## FTSHI5 (Probable inactive ATP-dependent zinc metalloprotease FTSHI 5, chloroplastic), Arabidopsis thaliana [F4J3N2]

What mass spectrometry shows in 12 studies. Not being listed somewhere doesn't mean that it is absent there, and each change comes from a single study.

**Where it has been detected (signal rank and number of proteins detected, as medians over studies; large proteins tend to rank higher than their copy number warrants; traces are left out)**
* seedling [#2900 of 4900 (5 studies, 1700 to 3600)]
* shoot [#3100 of 5200 (2 studies, 3000 to 3200)]
* seed [#4200 of 7800 (1 study)]
* whole plant [#4700 of 7500 (2 studies, 3200 to 6200)]

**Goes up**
* seedlings of Arabidopsis thaliana Col-0 | clpc1 mutant vs wild type | 1.8-fold (n=3)

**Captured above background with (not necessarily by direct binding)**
* streptavidin pull-downs from biotin-treated rhm1-1 mutant seedlings expressing TurboID-YFP-LTI6b vs streptavidin pull-downs from biotin-treated rhm1-1 mutant seedlings without TurboID construct | TurboID-YFP-LTI6b pull-down vs untagged rhm1-1 background | 4.7-fold (n=3)